**Protein abundance in mouse left ventricle from sham and hypertensive HFpEF model mice (rows 1–245 of 2450)**

Left ventricular tissue was taken from adult mice, either sham-operated or subjected to the SAUNA model of heart failure with preserved ejection fraction (salty drinking water, removal of one kidney, and aldosterone). This combination causes hypertension, left ventricular hypertrophy and diastolic dysfunction while pumping function is kept. Whole-tissue lysates were profiled by isobaric-tag proteomics, and this page combines both groups into one picture of what the ventricle contains.

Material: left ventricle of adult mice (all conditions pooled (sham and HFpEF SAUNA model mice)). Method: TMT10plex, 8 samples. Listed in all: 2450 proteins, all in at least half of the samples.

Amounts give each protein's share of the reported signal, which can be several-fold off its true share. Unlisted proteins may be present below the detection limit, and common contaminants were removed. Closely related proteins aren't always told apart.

Symbol	Accession	Abundance (ppm)
Myh6	Q02566	80000
Ttn	A2ASS6	55000
Actc1	P68033	21000
Tpm1	P58771	12000
Atp5f1b	P56480	12000
Myl3	P09542	9400
Atp5f1a	Q03265	9200
Atp2a2	O55143	8900
Ckmt2	Q6P8J7	8500
Aco2	Q99KI0	7700
Actn2	Q9JI91	7300
Hadha	Q8BMS1	6500
Myl2	P51667	6400
Gapdh	P16858	5900
Mdh2	P08249	5400
Ckm	P07310	5300
Mybpc3	O70468	4800
Dsp	E9Q557	4800
Plec	Q9QXS1	4700
Acaa2	Q8BWT1	4600
Cox4i1	P19783	4600
Des	P31001	4500
Ndufs1	Q91VD9	4500
Hspa9	P38647	4300
Uqcrc2	Q9DB77	4300
Idh2	P54071	4300
Slc25a4	P48962	4200
Pkm	P52480	4100
Myom1	Q62234	4000
Tnnt2	P50752	3900
Uqcrc1	Q9CZ13	3900
Hspd1	P63038	3800
Acadm	P45952	3700
Aldoa	P05064	3700
Ryr2	E9Q401	3500
Dmd	P11531	3500
Acsl1	P41216	3400
Cs	Q9CZU6	3400
Got2	P05202	3300
Sucla2	Q9Z2I9	3200
Pygm	Q9WUB3	3200
Obscn	A2AAJ9	3200
Hspa8	P63017	3100
Ogdh	Q60597	3100
Srl	Q7TQ48	3100
Csrp3	P50462	3100
Eno3	P21550	3000
Immt	Q8CAQ8	3000
Acadl	P51174	3000
Pdha1	P35486	3000
Mb	P04247	3000
Tubb4b/Tubb4a	P68372	3000
Hadhb	Q99JY0	2900
Etfb	Q9DCW4	2900
Sdha	Q8K2B3	2900
Hspg2	Q05793	2900
Pgk1	P09411	2800
Hsp90ab1	P11499	2700
Sdhb	Q9CQA3	2600
Echs1	Q8BH95	2500
Sptbn1	Q62261	2500
Etfa	Q99LC5	2400
Hba	P01942	2400
Lama2	Q60675	2400
Atp5f1c	Q91VR2	2400
Ldb3	Q9JKS4	2400
Acadvl	P50544	2300
Slc25a3	Q8VEM8	2300
Sptan1	P16546	2300
Tnni3	P48787	2300
Atp1a1	Q8VDN2	2300
Hadh	Q61425	2200
Mdh1	P14152	2200
Gatd3	Q9D172	2200
Anxa6	P14824	2200
Pdhb	Q9D051	2200
Eci1	P42125	2200
Fh	P97807	2200
Fabp4	P04117	2200
Cpt1b	Q924X2	2100
Cycs	P62897	2100
Dld	O08749	2100
Acat1	Q8QZT1	2100
Idh3g	P70404	2100
Myh9	Q8VDD5	2000
Pygb	Q8CI94	2000
Idh3a	Q9D6R2	2000
Vcl	Q64727	2000
Flnc	Q8VHX6	2000
Tuba4a	P68368	2000
Atp5pd	Q9DCX2	1900
Atp5po	Q9DB20	1900
Ldhb	P16125	1900
Pfkm	P47857	1900
Etfdh	Q921G7	1900
Dync1h1	Q9JHU4	1900
Vwa8	Q8CC88	1900
Tln1	P26039	1900
Mtco2	P00405	1900
Aldh6a1	Q9EQ20	1900
Fhl2	O70433	1900
Hspa5	P20029	1900
Tf	Q921I1	1800
Lamc1	P02468	1800
Uqcrb	Q9D855	1800
Pcca	Q91ZA3	1800
Got1	P05201	1800
Actb	P60710	1800
Cox5a	P12787	1700
Oxct1	Q9D0K2	1700
Ndufb10	Q9DCS9	1700
Eef2	P58252	1700
Ndufv1	Q91YT0	1700
Ndufs2	Q91WD5	1700
Eno1	P17182	1700
Nebl	Q0II04	1700
Tufm	Q8BFR5	1700
Ak1	Q9R0Y5	1600
Acads	Q07417	1600
H4c1	P62806	1600
Atp5f1d	Q9D3D9	1600
Cyc1	Q9D0M3	1600
Naca	P70670	1500
Hk2	O08528	1500
Gpi	P06745	1500
Ech1	O35459	1500
Eef1a2	P62631	1500
Msn	P26041	1500
Ndufv2	Q9D6J6	1500
Jup	Q02257	1500
Decr1	Q9CQ62	1500
Lrpprc	Q6PB66	1500
Tnnc1	P19123	1400
Ivd	Q9JHI5	1400
Trim72	Q1XH17	1400
Dlat	Q8BMF4	1400
Ndufa10	Q99LC3	1400
Pccb	Q99MN9	1400
Myoz2	Q9JJW5	1400
Crat	P47934	1400
Bsg	P18572	1400
Lamb2	Q61292	1400
Acss1	Q99NB1	1400
Cpt2	P52825	1300
Ephx2	P34914	1300
Vim	P20152	1300
Ppia	P17742	1300
Prdx1	P35700	1300
Ndufs5	Q99LY9	1300
Vcp	Q01853	1300
Aifm1	Q9Z0X1	1300
Ndufa9	Q9DC69	1300
Lmna	P48678	1300
Vdac1	Q60932	1300
Ndufa6	Q9CQZ5	1300
Pgam2	O70250	1200
Coq8a	Q60936	1200
Opa1	P58281	1200
Myh11	O08638	1200
Uqcrfs1	Q9CR68	1200
H2bc4/H2bc9/H2bc7/…	Q6ZWY9	1200
C3	P01027	1200
Actn1	Q7TPR4	1200
Cryab	P23927	1200
Ndufa13	Q9ERS2	1200
Ndufs3	Q9DCT2	1200
Apoa1	Q00623	1200
Mccc1	Q99MR8	1200
Chchd3	Q9CRB9	1200
Lamb1	P02469	1100
Atp5pb	Q9CQQ7	1100
Cox6c	Q9CPQ1	1100
Slc25a13	Q9QXX4	1100
Nipsnap2	O55126	1100
Ndufa12	Q7TMF3	1100
Hpx	Q91X72	1100
Hk1	P17710	1100
Nid1	P10493	1100
Casq2	O09161	1100
Hsp90b1	P08113	1100
Cox5b	P19536	1100
Slc25a5	P51881	1100
Slc25a12	Q8BH59	1100
Tpi1	P17751	1100
Vdac2	Q60930	1000
Hspe1	Q64433	1000
Uba1	Q02053	1000
Slc25a11	Q9CR62	1000
Ehd2	Q8BH64	1000
Dlst	Q9D2G2	1000
Eci2	Q9WUR2	1000
Pgm1	Q9D0F9	1000
Fbn1	Q61554	990
Myh7	Q91Z83	980
Gstk1	Q9DCM2	980
Sorbs1	Q62417	970
Txlnb	Q8VBT1	950
Ehd4	Q9EQP2	950
Pdhx	Q8BKZ9	950
Letm1	Q9Z2I0	950
Mmut	P16332	940
Ugp2	Q91ZJ5	940
Anxa5	P48036	930
Glud1	P26443	930
Cox6b1	P56391	930
Phb2	O35129	930
Cavin1	O54724	930
Bckdha	P50136	920
Prdx5	P99029	920
Anxa2	P07356	920
Ndufa7	Q9Z1P6	920
Suclg1	Q9WUM5	920
Apoa4	P06728	920
Prdx2	Q61171	910
Flna	Q8BTM8	910
Cltc	Q68FD5	910
Bcat2	O35855	910
Ndufb9	Q9CQJ8	900
Ndufs8	Q8K3J1	900
Aldh2	P47738	900
Nrap	Q80XB4	900
Mccc2	Q3ULD5	890
Selenbp1/Selenbp2	P17563	890
Wdr1	O88342	890
Sod2	P09671	880
H1-0	P10922	880
Ak2	Q9WTP6	880
Prdx3	P20108	870
Suclg2	Q9Z2I8	840
Hspa4	Q61316	840
Pzp	Q61838	830
Adprhl1	Q8BGK2	830
Ldha	P06151	830
Pdlim5	Q8CI51	820
Tgm2	P21981	820
Trap1	Q9CQN1	810
Speg	Q62407	810
Col6a1	Q04857	800
Tln2	Q71LX4	800
Ndufa4	Q62425	800
Bdh1	Q80XN0	790
Glod4	Q9CPV4	790
Fgb	Q8K0E8	780
Fga	E9PV24	780
Smyd1	P97443	780

Cardiac myosin heavy chain (Myh6), titin, cardiac alpha-actin and tropomyosin lead the list, followed by mitochondrial energy enzymes such as ATP synthase subunits, mitochondrial creatine kinase and aconitase, as expected for tissue made mostly of cardiomyocytes.